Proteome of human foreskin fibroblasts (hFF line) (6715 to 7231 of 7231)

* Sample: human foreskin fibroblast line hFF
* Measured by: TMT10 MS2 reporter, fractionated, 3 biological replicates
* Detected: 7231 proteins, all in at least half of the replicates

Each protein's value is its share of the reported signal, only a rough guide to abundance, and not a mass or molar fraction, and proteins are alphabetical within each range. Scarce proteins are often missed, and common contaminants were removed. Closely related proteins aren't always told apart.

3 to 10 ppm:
* A0A1W2PRB8 Cofactor required for Sp1 transcriptional activation subunit 6
* ABAT 4-aminobutyrate aminotransferase, mitochondrial
* ABCB8 Mitochondrial potassium channel ATP-binding subunit
* ACOT8 Acyl-coenzyme A thioesterase 8
* ADARB1 Double-stranded RNA-specific editase 1
* AFAP1L2 Actin filament-associated protein 1-like 2
* ALKBH2 DNA oxidative demethylase ALKBH2
* AMDHD2 N-acetylglucosamine-6-phosphate deacetylase
* ANKRD27 Ankyrin repeat domain-containing protein 27
* AP1S2 AP-1 complex subunit sigma-2
* AP4B1 AP-4 complex subunit beta-1
* AP4E1 AP-4 complex subunit epsilon-1
* ARHGAP26 Rho GTPase-activating protein 26
* ARHGAP39 Rho GTPase-activating protein 39
* ARL14EP ARL14 effector protein
* ARRB2 Beta-arrestin-2
* ASB3 Ankyrin repeat and SOCS box protein 3
* ASNSD1
* ATAT1 Alpha-tubulin N-acetyltransferase 1
* ATG10 Ubiquitin-like-conjugating enzyme ATG10
* ATP11A Phospholipid-transporting ATPase IH
* ATP5MJ ATP synthase F(0) complex subunit j, mitochondrial
* AUTS2 Autism susceptibility gene 2 protein
* BCL7C B-cell CLL/lymphoma 7 protein family member C
* BCL9 B-cell CLL/lymphoma 9 protein
* BLOC1S4 Biogenesis of lysosome-related organelles complex 1 subunit 4
* BLTP2 Bridge-like lipid transfer protein family member 2
* BMPR1A Bone morphogenetic protein receptor type-1A
* C11orf54 Ester hydrolase C11orf54
* C1GALT1C1 C1GALT1-specific chaperone 1
* C1orf43 Protein C1orf43
* CADM4 Cell adhesion molecule 4
* CARD11 Caspase recruitment domain-containing protein 11
* CARD19 Caspase recruitment domain-containing protein 19
* CCDC152 Coiled-coil domain-containing protein 152
* CCDC82 Coiled-coil domain-containing protein 82
* CCND2 G1/S-specific cyclin-D2
* CDC25C M-phase inducer phosphatase 3
* CDC42BPG Serine/threonine-protein kinase MRCK gamma
* CEP112 Centrosomal protein of 112 kDa
* CERS1 Ceramide synthase 1
* CES2 Cocaine esterase
* CFAP97 Cilia- and flagella-associated protein 97
* CGRRF1 Cell growth regulator with RING finger domain protein 1
* CHMP4C Charged multivesicular body protein 4c
* CHST10 Carbohydrate sulfotransferase 10
* CIAO3 Cytosolic iron-sulfur assembly component 3
* CMIP C-Maf-inducing protein
* COA1 Cytochrome c oxidase assembly factor 1 homolog
* COBL Protein cordon-bleu
* CORO2B Coronin-2B
* CPT1C Palmitoyl thioesterase CPT1C
* CRY1 Cryptochrome-1
* CTNNAL1 Alpha-catulin
* CUL9 Cullin-9
* CUTC Copper homeostasis protein cutC homolog
* CYB5R4 Cytochrome b5 reductase 4
* DBNDD1 Dysbindin domain-containing protein 1
* DCAF6 DDB1- and CUL4-associated factor 6
* DEF8 Differentially expressed in FDCP 8 homolog
* DENND11 DENN domain-containing protein 11
* DENND5A DENN domain-containing protein 5A
* DHX32 Putative pre-mRNA-splicing factor ATP-dependent RNA helicase DHX32
* DIP2A Disco-interacting protein 2 homolog A
* DIS3L DIS3-like exonuclease 1
* DOP1A Protein DOP1A
* DOT1L Histone-lysine N-methyltransferase, H3 lysine-79 specific
* DPH1 2-(3-amino-3-carboxypropyl)histidine synthase subunit 1
* DTWD2 tRNA-uridine aminocarboxypropyltransferase 2
* DUS1L tRNA-dihydrouridine(16/17) synthase [NAD(P)(+)]-like
* DVL3 Segment polarity protein dishevelled homolog DVL-3
* DYNC2LI1 Cytoplasmic dynein 2 light intermediate chain 1
* EDIL3 EGF-like repeat and discoidin I-like domain-containing protein 3
* EIF3CL Eukaryotic translation initiation factor 3 subunit C-like protein
* EIF4EBP1 Eukaryotic translation initiation factor 4E-binding protein 1
* ELF1 ETS-related transcription factor Elf-1
* ENTPD5 Nucleoside diphosphate phosphatase ENTPD5
* ENTPD6 Ectonucleoside triphosphate diphosphohydrolase 6
* ERICH5 Glutamate-rich protein 5
* ETV1/ETV5/ETV4 ETS translocation variant 1
* EVPL Envoplakin
* FAM20B Glycosaminoglycan xylosylkinase
* FAM83D Protein FAM83D
* FAR2 Fatty acyl-CoA reductase 2
* FBN3 Fibrillin-3
* FBXO3 F-box only protein 3
* FBXO5 F-box only protein 5
* FHDC1 FH2 domain-containing protein 1
* FIRRM FIGNL1-interacting regulator of recombination and mitosis
* FLT1 Vascular endothelial growth factor receptor 1
* FRMD3 FERM domain-containing protein 3
* GDPGP1 GDP-D-glucose phosphorylase 1
* GEMIN7 Gem-associated protein 7
* GEMIN8 Gem-associated protein 8
* GGT1/GGT3P/GGT2P Glutathione hydrolase 1 proenzyme
* GPBP1 Vasculin
* GRAMD1B Protein Aster-B
* GSK3A Glycogen synthase kinase-3 alpha
* GTF3A Transcription factor IIIA
* HASPIN Serine/threonine-protein kinase haspin
* HDHD5 Haloacid dehalogenase-like hydrolase domain-containing 5
* HGSNAT Heparan-alpha-glucosaminide N-acetyltransferase
* HOMER1 Homer protein homolog 1
* ICE1 Little elongation complex subunit 1
* ID3 DNA-binding protein inhibitor ID-3
* IDS Iduronate 2-sulfatase
* IFT70A Intraflagellar transport protein 70A
* ILDR2 Immunoglobulin-like domain-containing receptor 2
* ILRUN Protein ILRUN
* ING4 Inhibitor of growth protein 4
* INIP SOSS complex subunit C
* IP6K1 Inositol hexakisphosphate kinase 1
* ITM2B Integral membrane protein 2B
* ITPKC Inositol-trisphosphate 3-kinase C
* KBTBD7 Kelch repeat and BTB domain-containing protein 7
* KCTD1 BTB/POZ domain-containing protein KCTD1
* KIAA1549 UPF0606 protein KIAA1549
* KIF18A Kinesin-like protein KIF18A
* KLHDC4 Kelch domain-containing protein 4
* KLHL11 Kelch-like protein 11
* KLHL25 Kelch-like protein 25
* L3MBTL2 Lethal(3)malignant brain tumor-like protein 2
* LCMT2 tRNA wybutosine-synthesizing protein 4
* LGALSL Galectin-related protein
* LIAS Lipoyl synthase, mitochondrial
* LIMK1 LIM domain kinase 1
* LIMK2 LIM domain kinase 2
* LIPE Hormone-sensitive lipase
* LIPT2 Octanoyl-[acyl-carrier-protein]:protein N-octanoyltransferase LIPT2, mitochondrial
* LNX2 Ligand of Numb protein X 2
* LRRC14 Leucine-rich repeat-containing protein 14
* LZTS1 Leucine zipper putative tumor suppressor 1
* MAGI3 Membrane-associated guanylate kinase, WW and PDZ domain-containing protein 3
* MAP6 Microtubule-associated protein 6
* MAST4 Microtubule-associated serine/threonine-protein kinase 4
* MCAT Malonyl-CoA-acyl carrier protein transacylase, mitochondrial
* MCFD2 Multiple coagulation factor deficiency protein 2
* MCM10 Protein MCM10 homolog
* MED24 Mediator of RNA polymerase II transcription subunit 24
* MED26 Mediator of RNA polymerase II transcription subunit 26
* MELTF Melanotransferrin
* METTL17 Ribosome assembly protein METTL17, mitochondrial
* METTL8 tRNA N(3)-cytidine methyltransferase METTL8, mitochondrial
* MLLT11 Protein AF1q
* MMADHC Cobalamin trafficking protein CblD
* MRM1 rRNA methyltransferase 1, mitochondrial
* MRPL23 Large ribosomal subunit protein uL23m
* MRPL32 Large ribosomal subunit protein bL32m
* MRPS33 Small ribosomal subunit protein mS33
* MTFR1 Mitochondrial fission regulator 1
* MTFR1L Mitochondrial fission regulator 1-like
* MTRES1 Mitochondrial transcription rescue factor 1
* MUL1 Mitochondrial ubiquitin ligase activator of NFKB 1
* MVB12A Multivesicular body subunit 12A
* MYC Myc proto-oncogene protein
* MYO5C Unconventional myosin-Vc
* NFYB Nuclear transcription factor Y subunit beta
* NGRN Neugrin
* NME3 Nucleoside diphosphate kinase 3
* NME4 Nucleoside diphosphate kinase, mitochondrial
* NSUN6 tRNA (cytosine(72)-C(5))-methyltransferase NSUN6
* NUBP2 Cytosolic Fe-S cluster assembly factor NUBP2
* NUFIP1 FMR1-interacting protein NUFIP1
* NUS1 Dehydrodolichyl diphosphate synthase complex subunit NUS1
* ORC1 Origin recognition complex subunit 1
* OSBPL6 Oxysterol-binding protein-related protein 6
* P2RX4 P2X purinoceptor 4
* PAGR1 PAXIP1-associated glutamate-rich protein 1
* PALB2 Partner and localizer of BRCA2
* PARD6G Partitioning defective 6 homolog gamma
* PCDHB8/PCDHB16/PCDHB7/… Protocadherin beta-8
* PHETA2 Sesquipedalian-2
* PHF12 PHD finger protein 12
* PHF20 PHD finger protein 20
* PHKA2 Phosphorylase b kinase regulatory subunit alpha, liver isoform
* PIK3C2B Phosphatidylinositol 4-phosphate 3-kinase C2 domain-containing subunit beta
* PIK3CB Phosphatidylinositol 4,5-bisphosphate 3-kinase catalytic subunit beta isoform
* PLEKHG1 Pleckstrin homology domain-containing family G member 1
* PLEKHJ1 Pleckstrin homology domain-containing family J member 1
* PNPO Pyridoxine-5'-phosphate oxidase
* POLR1H DNA-directed RNA polymerase I subunit RPA12
* POLR3K DNA-directed RNA polymerase III subunit RPC10
* PPM1E Protein phosphatase 1E
* PPP4R3B Serine/threonine-protein phosphatase 4 regulatory subunit 3B
* PRKAR1B cAMP-dependent protein kinase type I-beta regulatory subunit
* PRPH Peripherin
* PSMC3IP Homologous-pairing protein 2 homolog
* R3HDM4 R3H domain-containing protein 4
* RAB11FIP4 Rab11 family-interacting protein 4
* RAB27A Ras-related protein Rab-27A
* RAD51AP1 RAD51-associated protein 1
* RAPGEF2 Rap guanine nucleotide exchange factor 2
* RAVER2 Ribonucleoprotein PTB-binding 2
* RBKS Ribokinase
* RBL1 Retinoblastoma-like protein 1
* RBM23 Probable RNA-binding protein 23
* RBM24/RBM38 RNA-binding protein 24
* RBPMS2 RNA-binding protein with multiple splicing 2
* RFK Riboflavin kinase
* RIOK2 Serine/threonine-protein kinase RIO2
* RMI1 RecQ-mediated genome instability protein 1
* RNF170 E3 ubiquitin-protein ligase RNF170
* RNF220 E3 ubiquitin-protein ligase RNF220
* RNPC3 RNA-binding region-containing protein 3
* RPAP2 Putative RNA polymerase II subunit B1 CTD phosphatase RPAP2
* RPP40 Ribonuclease P protein subunit p40
* RPUSD4 Pseudouridylate synthase RPUSD4, mitochondrial
* RUNDC1 RUN domain-containing protein 1
* RUNX2/RUNX3 Runt-related transcription factor 2
* SCD5 Stearoyl-CoA desaturase 5
* SELENON Selenoprotein N
* SEMA3C Semaphorin-3C
* SETD1B Histone-lysine N-methyltransferase SETD1B
* SFXN4 Sideroflexin-4
* SIKE1 Suppressor of IKBKE 1
* SLC1A1 Excitatory amino acid transporter 3
* SLC37A4 Glucose-6-phosphate exchanger SLC37A4
* SLC43A2 Large neutral amino acids transporter small subunit 4
* SMARCD3 SWI/SNF-related matrix-associated actin-dependent regulator of chromatin subfamily D member 3
* SMC1B Structural maintenance of chromosomes protein 1B
* SMO Protein smoothened
* SNAPC5 snRNA-activating protein complex subunit 5
* SNRPE Small nuclear ribonucleoprotein E
* SPATA13 Spermatogenesis-associated protein 13
* SPATA33 Spermatogenesis-associated protein 33
* SRSF8 Serine/arginine-rich splicing factor 8
* STARD4 StAR-related lipid transfer protein 4
* STEAP3 Metalloreductase STEAP3
* STX1B Syntaxin-1B
* SUPT20H Transcription factor SPT20 homolog
* SURF2 Surfeit locus protein 2
* TADA1 Transcriptional adapter 1
* TBL1X F-box-like/WD repeat-containing protein TBL1X
* TCEAL8 Transcription elongation factor A protein-like 8
* TFDP1 Transcription factor Dp-1
* THEMIS2 Protein THEMIS2
* TIAM1 Rho guanine nucleotide exchange factor TIAM1
* TIAM2 Rho guanine nucleotide exchange factor TIAM2
* TIMM17B Mitochondrial import inner membrane translocase subunit Tim17-B
* TMCO6 Transmembrane and coiled-coil domain-containing protein 6
* TMEM115 Transmembrane protein 115
* TMEM205 Transmembrane protein 205
* TMEM50A Transmembrane protein 50A
* TMEM63A Mechanosensitive cation channel TMEM63A
* TMEM67 Meckelin
* TMT1B Thiol S-methyltransferase TMT1B
* TRAK1 Trafficking kinesin-binding protein 1
* TRIM36 E3 ubiquitin-protein ligase TRIM36
* TRIM37 E3 ubiquitin-protein ligase TRIM37
* TRIT1 tRNA dimethylallyltransferase
* TRMU Mitochondrial tRNA-specific 2-thiouridylase 1
* TTC19 Tetratricopeptide repeat protein 19, mitochondrial
* TTL Tubulin--tyrosine ligase
* TWNK Twinkle mtDNA helicase
* TXNDC15 Thioredoxin domain-containing protein 15
* UBOX5 RING finger protein 37
* UBTD2 Ubiquitin domain-containing protein 2
* UCK1 Uridine-cytidine kinase 1
* UPRT Uracil phosphoribosyltransferase homolog
* URM1 Ubiquitin-related modifier 1
* USP40 Ubiquitin carboxyl-terminal hydrolase 40
* UTP23 rRNA-processing protein UTP23 homolog
* VASH2 Tubulinyl-Tyr carboxypeptidase 2
* VGLL4 Transcription cofactor vestigial-like protein 4
* VPS13D Intermembrane lipid transfer protein VPS13D
* WDR19 WD repeat-containing protein 19
* WDR83 WD repeat domain-containing protein 83
* WDR89 WD repeat-containing protein 89
* WRAP53 Telomerase Cajal body protein 1
* YJU2B Probable splicing factor YJU2B
* YRDC Threonylcarbamoyl-AMP synthase
* ZBTB10 Zinc finger and BTB domain-containing protein 10
* ZKSCAN8 Zinc finger protein with KRAB and SCAN domains 8
* ZMAT5 Zinc finger matrin-type protein 5
* ZNF280D Zinc finger protein 280D
* ZNF445 Zinc finger protein 445
* ZNF507 Zinc finger protein 507
* ZNF574 Zinc finger protein 574
* ZNF580 Zinc finger protein 580
* ZNF608 Zinc finger protein 608
* ZNF808 Zinc finger protein 808
* ZSCAN18 Zinc finger and SCAN domain-containing protein 18

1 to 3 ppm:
* ACAP1 Arf-GAP with coiled-coil, ANK repeat and PH domain-containing protein 1
* ACOT11 Acyl-coenzyme A thioesterase 11
* ADAMTSL4 ADAMTS-like protein 4
* ALKBH1 Nucleic acid dioxygenase ALKBH1
* ALKBH4 Alpha-ketoglutarate-dependent dioxygenase alkB homolog 4
* ALKBH7 Alpha-ketoglutarate-dependent dioxygenase alkB homolog 7, mitochondrial
* ALPK3 Alpha-protein kinase 3
* ANKRD49 Ankyrin repeat domain-containing protein 49
* AP1AR AP-1 complex-associated regulatory protein
* ARHGAP4 Rho GTPase-activating protein 4
* ARNT Aryl hydrocarbon receptor nuclear translocator
* ATCAY Caytaxin
* AUH Methylglutaconyl-CoA hydratase, mitochondrial
* AVL9 Late secretory pathway protein AVL9 homolog
* AXIN1 Axin-1
* BAHD1 Bromo adjacent homology domain-containing 1 protein
* BBS9 Protein PTHB1
* BRWD3 Bromodomain and WD repeat-containing protein 3
* C4B/C4A Complement C4-B
* C8orf82 UPF0598 protein C8orf82
* CACUL1 CDK2-associated and cullin domain-containing protein 1
* CASP9 Caspase-9
* CBLB E3 ubiquitin-protein ligase CBL-B
* CBR4 3-oxoacyl-[acyl-carrier-protein] reductase
* CCDC134 Coiled-coil domain-containing protein 134
* CCDC14 Coiled-coil domain-containing protein 14
* CDC26 Anaphase-promoting complex subunit CDC26
* CDK16 Cyclin-dependent kinase 16
* CDPF1 Cysteine-rich DPF motif domain-containing protein 1
* CENATAC Centrosomal AT-AC splicing factor
* CENPT Centromere protein T
* CENPX Centromere protein X
* CEP120 Centrosomal protein of 120 kDa
* CHTF8 Chromosome transmission fidelity protein 8 homolog
* CLK1 Dual specificity protein kinase CLK1
* CLN6 Ceroid-lipofuscinosis neuronal protein 6
* CLP1 Polyribonucleotide 5'-hydroxyl-kinase Clp1
* COX18 Cytochrome c oxidase assembly protein COX18, mitochondrial
* COX6A1 Cytochrome c oxidase subunit 6A1, mitochondrial
* CPEB4 Cytoplasmic polyadenylation element-binding protein 4
* CPXM1 Probable carboxypeptidase X1
* CXXC5 CXXC-type zinc finger protein 5
* DCAF10 DDB1- and CUL4-associated factor 10
* DCAF16 DDB1- and CUL4-associated factor 16
* DGCR2 Integral membrane protein DGCR2/IDD
* DGCR6L/DGCR6 Protein DGCR6L
* DKK3 Dickkopf-related protein 3
* DOCK9 Dedicator of cytokinesis protein 9
* DPF1 Zinc finger protein neuro-d4
* DXO Decapping and exoribonuclease protein
* DYSF Dysferlin
* EEIG2 EEIG family member 2
* EID2 EP300-interacting inhibitor of differentiation 2
* ENGASE Cytosolic endo-beta-N-acetylglucosaminidase
* ENTPD4 Ectonucleoside triphosphate diphosphohydrolase 4
* EPB41L4B Band 4.1-like protein 4B
* EPC2 Enhancer of polycomb homolog 2
* ERBB4 Receptor tyrosine-protein kinase erbB-4
* ERCC8 DNA excision repair protein ERCC-8
* ERICH1 Glutamate-rich protein 1
* ETV3 ETS translocation variant 3
* FASTKD3 FAST kinase domain-containing protein 3, mitochondrial
* FBH1 F-box DNA helicase 1
* FBXL15 F-box/LRR-repeat protein 15
* FBXO31 F-box only protein 31
* FIG4 Polyphosphoinositide phosphatase
* FOXP4 Forkhead box protein P4
* FXN Frataxin, mitochondrial
* GALNT4 Polypeptide N-acetylgalactosaminyltransferase 4
* GJC1 Gap junction gamma-1 protein
* GLCCI1 Glucocorticoid-induced transcript 1 protein
* GMEB1 Glucocorticoid modulatory element-binding protein 1
* GON4L GON-4-like protein
* GSKIP GSK3B-interacting protein
* GTPBP8 GTP-binding protein 8
* GTSE1 G2 and S phase-expressed protein 1
* HECW1 E3 ubiquitin-protein ligase HECW1
* HOMEZ Homeobox and leucine zipper protein Homez
* HSPB7 Heat shock protein beta-7
* HSPBAP1 HSPB1-associated protein 1
* IFT122 Intraflagellar transport protein 122 homolog
* IFT22 Intraflagellar transport protein 22 homolog
* IGF2 Insulin-like growth factor 2
* INPP1 Inositol polyphosphate 1-phosphatase
* INPP4A Inositol polyphosphate-4-phosphatase type I A
* ISOC2 Isochorismatase domain-containing protein 2
* ITPR1 Inositol 1,4,5-trisphosphate-gated calcium channel ITPR1
* KAT2A Histone acetyltransferase KAT2A
* KBTBD11 Kelch repeat and BTB domain-containing protein 11
* KMT2C Histone-lysine N-methyltransferase 2C
* L3HYPDH Trans-3-hydroxy-L-proline dehydratase
* LATS1 Serine/threonine-protein kinase LATS1
* LCK Tyrosine-protein kinase Lck
* LIN7A Protein lin-7 homolog A
* LRRC20 Leucine-rich repeat-containing protein 20
* LY75 Lymphocyte antigen 75
* MAGI2 Membrane-associated guanylate kinase, WW and PDZ domain-containing protein 2
* MAPK1IP1L MAPK-interacting and spindle-stabilizing protein-like
* MARK1 Serine/threonine-protein kinase MARK1
* MCEE Methylmalonyl-CoA epimerase, mitochondrial
* MDP1 Magnesium-dependent phosphatase 1
* MED10 Mediator of RNA polymerase II transcription subunit 10
* MED9 Mediator of RNA polymerase II transcription subunit 9
* METAP1D Methionine aminopeptidase 1D, mitochondrial
* MLKL Mixed lineage kinase domain-like protein
* MMS22L Protein MMS22-like
* MPDU1 Mannose-P-dolichol utilization defect 1 protein
* MTCL3 Microtubule cross-linking factor 3
* MTIF3 Translation initiation factor IF-3, mitochondrial
* NAA40 N-alpha-acetyltransferase 40
* NAAA N-acylethanolamine-hydrolyzing acid amidase
* NCBP2AS2 Protein NCBP2AS2
* NDOR1 NADPH-dependent diflavin oxidoreductase 1
* NFYA Nuclear transcription factor Y subunit alpha
* NHS Actin remodeling regulator NHS
* NRGN Neurogranin
* OTUD3 OTU domain-containing protein 3
* PAN2 PAN2-PAN3 deadenylation complex catalytic subunit PAN2
* PHC2 Polyhomeotic-like protein 2
* PJA2 E3 ubiquitin-protein ligase Praja-2
* PLCB1 1-phosphatidylinositol 4,5-bisphosphate phosphodiesterase beta-1
* PLCG2 1-phosphatidylinositol 4,5-bisphosphate phosphodiesterase gamma-2
* PLCXD1 PI-PLC X domain-containing protein 1
* PLEKHA8 Pleckstrin homology domain-containing family A member 8
* PLPPR3 Phospholipid phosphatase-related protein type 3
* PLTP Phospholipid transfer protein
* PMAIP1 Phorbol-12-myristate-13-acetate-induced protein 1
* POGK Pogo transposable element with KRAB domain
* POLL DNA polymerase lambda
* PRDM10 PR domain zinc finger protein 10
* PRKAB1 5'-AMP-activated protein kinase subunit beta-1
* PROSER2 Proline and serine-rich protein 2
* R3HCC1 R3H and coiled-coil domain-containing protein 1
* R3HCC1L Coiled-coil domain-containing protein R3HCC1L
* RAB28 Ras-related protein Rab-28
* RBM41 RNA-binding protein 41
* RFX7 DNA-binding protein RFX7
* RNF126 E3 ubiquitin-protein ligase RNF126
* RNF168 E3 ubiquitin-protein ligase RNF168
* SDHAF3 Succinate dehydrogenase assembly factor 3, mitochondrial
* SETD6 N-lysine methyltransferase SETD6
* SIPA1L2 Signal-induced proliferation-associated 1-like protein 2
* SLC31A1 High affinity copper uptake protein 1
* SLC5A3 Sodium/myo-inositol cotransporter
* SMYD2 N-lysine methyltransferase SMYD2
* SNAPC4 snRNA-activating protein complex subunit 4
* SNX13 Sorting nexin-13
* SNX16 Sorting nexin-16
* SOX5/SOX6 Transcription factor SOX-5
* SPATA2 Spermatogenesis-associated protein 2
* ST6GAL1 Beta-galactoside alpha-2,6-sialyltransferase 1
* STMN3 Stathmin-3
* STYX Serine/threonine/tyrosine-interacting protein
* SUCO SUN domain-containing ossification factor
* SULT1A4/SULT1A3/SULT1A1 Sulfotransferase 1A4
* SVIP Small VCP/p97-interacting protein
* TBC1D31 TBC1 domain family member 31
* TECPR1 Tectonin beta-propeller repeat-containing protein 1
* TFPT TCF3 fusion partner
* TMEM256 Transmembrane protein 256
* TOR3A Torsin-3A
* TRAF4 TNF receptor-associated factor 4
* TRIML2 Probable E3 ubiquitin-protein ligase TRIML2
* TTC31 Tetratricopeptide repeat protein 31
* TTC9 Tetratricopeptide repeat protein 9A
* TUBGCP4 Gamma-tubulin complex component 4
* TYRO3 Tyrosine-protein kinase receptor TYRO3
* TYSND1 Peroxisomal leader peptide-processing protease
* UBE2B Ubiquitin-conjugating enzyme E2 B
* UBE2E1 Ubiquitin-conjugating enzyme E2 E1
* UGT8 2-hydroxyacylsphingosine 1-beta-galactosyltransferase
* USP42 Ubiquitin carboxyl-terminal hydrolase 42
* USP9Y Ubiquitin carboxyl-terminal hydrolase 9Y
* VANGL1 Vang-like protein 1
* VEZF1 Vascular endothelial zinc finger 1
* VMP1 Vacuole membrane protein 1
* WDR45B WD repeat domain phosphoinositide-interacting protein 3
* ZC3H8 Zinc finger CCCH domain-containing protein 8
* ZDHHC6 Palmitoyltransferase ZDHHC6
* ZFP37 Zinc finger protein 37 homolog
* ZNF511 Zinc finger protein 511
* ZNF691 Zinc finger protein 691
* ZNF773/ZNF419/ZNF594 Zinc finger protein 773
* ZNF787 Zinc finger protein 787
* ZNF813 Zinc finger protein 813
* ZNHIT1 Zinc finger HIT domain-containing protein 1
* ZSCAN21 Zinc finger and SCAN domain-containing protein 21

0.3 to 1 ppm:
* ANKRD44 Serine/threonine-protein phosphatase 6 regulatory ankyrin repeat subunit B
* ARHGAP32/ARHGAP33 Rho GTPase-activating protein 32
* ARMC5 Armadillo repeat-containing protein 5
* ATP5ME ATP synthase F(0) complex subunit e, mitochondrial
* CEP68 Centrosomal protein of 68 kDa
* CKS1B Cyclin-dependent kinases regulatory subunit 1
* CLK2 Dual specificity protein kinase CLK2
* CNTFR Ciliary neurotrophic factor receptor subunit alpha
* COX11 Cytochrome c oxidase assembly protein COX11, mitochondrial
* DDX11 ATP-dependent DNA helicase DDX11
* DENND2A DENN domain-containing protein 2A
* DPY19L3 Protein C-mannosyl-transferase DPY19L3
* EFR3B Protein EFR3 homolog B
* EIF4EBP2 Eukaryotic translation initiation factor 4E-binding protein 2
* EPS8L1 Epidermal growth factor receptor kinase substrate 8-like protein 1
* FANCG Fanconi anemia group G protein
* FCHSD2 F-BAR and double SH3 domains protein 2
* GPC3 Glypican-3
* HDHD3 Haloacid dehalogenase-like hydrolase domain-containing protein 3
* IFT56 Intraflagellar transport protein 56
* KDF1 Keratinocyte differentiation factor 1
* LAMTOR4 Ragulator complex protein LAMTOR4
* LARGE2 Xylosyl- and glucuronyltransferase LARGE2
* MANBAL Protein MANBAL
* NFATC2IP NFATC2-interacting protein
* NRDE2 Nuclear exosome regulator NRDE2
* PATJ InaD-like protein
* PPP1R17 Protein phosphatase 1 regulatory subunit 17
* RAD1 Cell cycle checkpoint protein RAD1
* RHOF Rho-related GTP-binding protein RhoF
* RNF149 E3 ubiquitin-protein ligase RNF149
* SEC14L2 SEC14-like protein 2
* SEMA4B Semaphorin-4B
* SHISA2 Protein shisa-2 homolog
* SLC26A6 Solute carrier family 26 member 6
* SLC27A3 Long-chain fatty acid transport protein 3
* SLC7A6 Y+L amino acid transporter 2
* STON1 Stonin-1
* TBC1D7 TBC1 domain family member 7
* TINAGL1 Tubulointerstitial nephritis antigen-like
* TTC12 Tetratricopeptide repeat protein 12
* VGF Neurosecretory protein VGF
* ZBTB40 Zinc finger and BTB domain-containing protein 40
* ZNF148 Zinc finger protein 148
* ZNF174 Zinc finger protein 174

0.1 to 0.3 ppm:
* NAA38 N-alpha-acetyltransferase 38, NatC auxiliary subunit
* NECTIN1 Nectin-1
* SNAPC2 snRNA-activating protein complex subunit 2